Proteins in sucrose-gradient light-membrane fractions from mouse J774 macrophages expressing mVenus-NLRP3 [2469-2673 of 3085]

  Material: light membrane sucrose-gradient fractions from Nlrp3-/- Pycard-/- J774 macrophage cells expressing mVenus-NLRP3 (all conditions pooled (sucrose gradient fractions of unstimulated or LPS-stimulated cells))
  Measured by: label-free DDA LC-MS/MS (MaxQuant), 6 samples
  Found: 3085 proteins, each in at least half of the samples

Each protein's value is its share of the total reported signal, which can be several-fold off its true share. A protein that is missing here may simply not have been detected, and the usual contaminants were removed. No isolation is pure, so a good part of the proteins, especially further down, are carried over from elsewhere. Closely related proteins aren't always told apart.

Aurka [P97477]: 9 ppm; Cnot6 [Q8K3P5]: 9 ppm; Dnajc17 [Q91WT4]: 8.9 ppm; Sirt2 [Q8VDQ8]: 8.9 ppm; Septin9 [Q80UG5]: 8.9 ppm; Lsm1 [Q8VC85]: 8.9 ppm; Tmem39b [Q810L4]: 8.9 ppm; Eif4enif1 [Q9EST3]: 8.8 ppm; Ubac2 [Q8R1K1]: 8.8 ppm.
Trir [Q9D735]: 8.8 ppm; Dpy19l1 [A6X919]: 8.8 ppm; Acbd4 [E0CXU7]: 8.8 ppm; Pik3ap1 [Q9EQ32]: 8.8 ppm; Pfdn1 [Q9CWM4]: 8.8 ppm; Amacr [O09174]: 8.8 ppm; Trappc4 [Q9ES56]: 8.7 ppm; Lsm14b [Q8CGC4]: 8.7 ppm; Ints8 [Q80V86]: 8.7 ppm.
Ubp1 [Q811S7]: 8.7 ppm; Tomm70 [Q9CZW5]: 8.7 ppm; Ttk [P35761]: 8.7 ppm; Rabl3 [Q9D4V7]: 8.7 ppm; Slc41a3 [Q921R8]: 8.7 ppm; Gtf3c4 [Q8BMQ2]: 8.7 ppm; Adss2 [P46664]: 8.7 ppm; Tmem131 [O70472]: 8.6 ppm; Exoc7 [O35250]: 8.6 ppm.
Alg9 [Q8VDI9]: 8.6 ppm; Mrps10 [Q80ZK0]: 8.6 ppm; Clec4e [Q9R0Q8]: 8.6 ppm; Parvb [Q9ES46]: 8.6 ppm; Tomm22 [Q9CPQ3]: 8.6 ppm; Lrch1 [P62046]: 8.6 ppm; Nkiras2 [Q9CR56]: 8.6 ppm; Nuf2 [Q99P69]: 8.6 ppm; Abcb1a/Abcb1b [P21447]: 8.6 ppm.
Slc30a1 [Q60738]: 8.6 ppm; Tmem106b [Q80X71]: 8.6 ppm; Nbeal2 [Q6ZQA0]: 8.5 ppm; B4galt1 [P15535]: 8.5 ppm; Slc11a1 [P41251]: 8.5 ppm; Akr1b1 [P45376]: 8.5 ppm; Mettl13 [Q91YR5]: 8.5 ppm; Mtmr2 [Q9Z2D1]: 8.5 ppm; Cdk4 [P30285]: 8.5 ppm.
Pacs1 [Q8K212]: 8.5 ppm; Helb [Q6NVF4]: 8.4 ppm; Arhgap25 [Q8BYW1]: 8.4 ppm; Nf1 [Q04690]: 8.4 ppm; Dna2 [Q6ZQJ5]: 8.4 ppm; Cox6c [Q9CPQ1]: 8.4 ppm; Ube2j2 [Q6P073]: 8.4 ppm; Chordc1 [Q9D1P4]: 8.3 ppm; Med16 [Q6PGF3]: 8.3 ppm.
Sh3bgrl3 [Q91VW3]: 8.3 ppm; Fdps [A0A0G2JDJ5]: 8.3 ppm; Eea1 [Q8BL66]: 8.3 ppm; Aptx [Q7TQC5]: 8.2 ppm; Ints12 [Q9D168]: 8.2 ppm; Dgkg [Q91WG7]: 8.2 ppm; Dctn4 [Q8CBY8]: 8.2 ppm; Cd2ap [Q9JLQ0]: 8.2 ppm; Ddx41 [Q91VN6]: 8.2 ppm.
Stxbp1 [O08599]: 8.2 ppm; H1-0 [P10922]: 8.1 ppm; Slc25a1 [Q8JZU2]: 8.1 ppm; Med17 [Q8VCD5]: 8.1 ppm; Pus1 [Q9WU56]: 8 ppm; Ankle2 [Q6P1H6]: 8 ppm; Mapre1 [Q61166]: 8 ppm; Trappc6b [Q9D289]: 8 ppm; Mrps24 [Q9CQV5]: 7.9 ppm.
Med15 [Q924H2]: 7.9 ppm; Ogg1 [O08760]: 7.9 ppm; Ndufb4 [Q9CQC7]: 7.9 ppm; Tmem254 [P0DN89]: 7.9 ppm; Dnph1 [Q80VJ3]: 7.8 ppm; Nbas [E9Q411]: 7.8 ppm; Ap1g2 [O88512]: 7.8 ppm; P3h1 [Q3V1T4]: 7.8 ppm; Lamtor2 [Q9JHS3]: 7.8 ppm.
Rsl1d1 [Q8BVY0]: 7.8 ppm; Ilkap [Q8R0F6]: 7.8 ppm; Nop14 [Q8R3N1]: 7.8 ppm; Ampd2 [Q9DBT5]: 7.8 ppm; Cstf2t [Q8C7E9]: 7.8 ppm; Mrpl22 [Q8BU88]: 7.8 ppm; Noc2l [Q9WV70]: 7.8 ppm; Chid1 [Q922Q9]: 7.7 ppm; Tor4a [Q8BH02]: 7.7 ppm.
Thoc3 [Q8VE80]: 7.7 ppm; Spart [Q8R1X6]: 7.7 ppm; Sil1 [Q9EPK6]: 7.7 ppm; Vps28 [Q9D1C8]: 7.7 ppm; Atf6b [O35451]: 7.7 ppm; Tcea1 [P10711]: 7.7 ppm; Dtd1 [Q9DD18]: 7.7 ppm; Mrps23 [Q8VE22]: 7.7 ppm; Ranbp1 [P34022]: 7.7 ppm.
Hnrnph3 [D3YWT1]: 7.6 ppm; Cd2bp2 [Q9CWK3]: 7.6 ppm; Mrpl9 [Q99N94]: 7.6 ppm; Pcm1 [Q9R0L6]: 7.6 ppm; Lxn [P70202]: 7.6 ppm; Ptpn22 [P29352]: 7.6 ppm; Stx18 [Q8VDS8]: 7.6 ppm; Atp11c [Q9QZW0]: 7.6 ppm; Ercc6l [Q8BHK9]: 7.6 ppm.
Rcbtb2 [Q99LJ7]: 7.6 ppm; Lancl2 [Q9JJK2]: 7.6 ppm; Fis1 [Q9CQ92]: 7.5 ppm; Dapk3 [O54784]: 7.5 ppm; Lst1 [O08843]: 7.5 ppm; Mlst8 [Q9DCJ1]: 7.5 ppm; Aldh18a1 [Q9Z110]: 7.5 ppm; Slc38a1 [Q8K2P7]: 7.5 ppm; Uqcrfs1 [Q9CR68]: 7.4 ppm.
Oat [P29758]: 7.4 ppm; Foxk1 [P42128]: 7.4 ppm; Slc16a10 [Q3U9N9]: 7.4 ppm; Mphosph6 [Q9D1Q1]: 7.4 ppm; Pcnp [Q6P8I4]: 7.4 ppm; Clk2 [O35491]: 7.4 ppm; Kif2c [Q922S8]: 7.4 ppm; Me1 [P06801]: 7.4 ppm; Nup85 [Q8R480]: 7.4 ppm.
Etfb [Q9DCW4]: 7.4 ppm; Steap3 [Q8CI59]: 7.4 ppm; Scrib [Q80U72]: 7.4 ppm; Lair1 [Q8BG84]: 7.3 ppm; Cirbp [P60824]: 7.3 ppm; Pam16 [Q9CQV1]: 7.3 ppm; Vcpip1 [Q8CDG3]: 7.3 ppm; Herpud1 [Q9JJK5]: 7.3 ppm; Pikfyve [Q9Z1T6]: 7.3 ppm.
Pin1 [Q9QUR7]: 7.3 ppm; Mtpap [Q9D0D3]: 7.3 ppm; Timm44 [O35857]: 7.2 ppm; Slc9a1 [Q61165]: 7.2 ppm; Zfc3h1 [B2RT41]: 7.2 ppm; Noc4l [Q8BHY2]: 7.2 ppm; Uimc1 [Q5U5Q9]: 7.2 ppm; Mocs3 [A2BDX3]: 7.1 ppm; Nipa1 [Q8BHK1]: 7.1 ppm.
Ist1 [Q9CX00]: 7.1 ppm; Fnbp4 [Q6ZQ03]: 7.1 ppm; Fryl [F8VQ05]: 7.1 ppm; Ier3ip1 [Q9CR20]: 7.1 ppm; Rabgap1 [A2AWA9]: 7 ppm; Uap1l1 [Q3TW96]: 7 ppm; Jmjd1c [Q69ZK6]: 7 ppm; Ptcd3 [Q14C51]: 7 ppm; Sacs [Q9JLC8]: 7 ppm.
Prpf18 [Q8BM39]: 7 ppm; Kif15 [Q6P9L6]: 7 ppm; Pdrg1 [P59048]: 7 ppm; Nap1l4 [Q78ZA7]: 7 ppm; H2az2/H2az1 [Q3THW5]: 7 ppm; Nup43 [P59235]: 7 ppm; Anln [Q8K298]: 6.9 ppm; Ric8a [Q3TIR3]: 6.9 ppm; Slu7 [Q8BHJ9]: 6.9 ppm.
Emilin2 [Q8K482]: 6.9 ppm; Ahcy [P50247]: 6.9 ppm; Lrrc8d [Q8BGR2]: 6.9 ppm; Ncoa5 [Q91W39]: 6.9 ppm; Akap9 [Q70FJ1]: 6.9 ppm; Tatdn2 [B7ZNL9]: 6.8 ppm; Decr1 [Q9CQ62]: 6.8 ppm; Trim14 [Q8BVW3]: 6.8 ppm; Dstn [Q9R0P5]: 6.8 ppm.
Fam111a [Q9D2L9]: 6.8 ppm; Ifi202 [Q9R002]: 6.8 ppm; Slx9 [P58468]: 6.7 ppm; Frmd8 [Q3UFK8]: 6.7 ppm; Ypel5 [P62700]: 6.7 ppm; Alkbh5 [Q3TSG4]: 6.7 ppm; Cntnap4 [Q99P47]: 6.7 ppm; Pdcd5 [P56812]: 6.7 ppm; Tm9sf1 [Q9DBU0]: 6.7 ppm.
Clk4/Clk1 [O35493]: 6.6 ppm; Sumo2 [P61957]: 6.6 ppm; Rmnd5a [Q80YQ8]: 6.6 ppm; Tollip [Q9QZ06]: 6.6 ppm; Camsap2 [Q8C1B1]: 6.6 ppm; Dnajc11 [Q5U458]: 6.6 ppm; Dnajc16 [Q80TN4]: 6.5 ppm; Rbm43 [Q99J64]: 6.5 ppm; Gpbp1 [Q6NXH3]: 6.5 ppm.
Ptges3 [Q9R0Q7]: 6.5 ppm; Washc3 [Q9CR27]: 6.5 ppm; Irf2bp2/Irf2bpl [E9Q1P8]: 6.5 ppm; Pbdc1 [Q9D0B6]: 6.5 ppm; Pex26 [Q8BGI5]: 6.5 ppm; Rbbp5 [Q8BX09]: 6.5 ppm; Pdzd8 [B9EJ80]: 6.4 ppm; Zfr [O88532]: 6.4 ppm; Brix1 [Q9DCA5]: 6.4 ppm.
Ccnl1 [Q52KE7]: 6.4 ppm; Fitm2 [P59266]: 6.4 ppm; Stat1 [P42225]: 6.4 ppm; Golga2 [Q921M4]: 6.4 ppm; Pnn [O35691]: 6.3 ppm; Dpep2 [Q8C255]: 6.3 ppm; Pex1 [Q5BL07]: 6.3 ppm.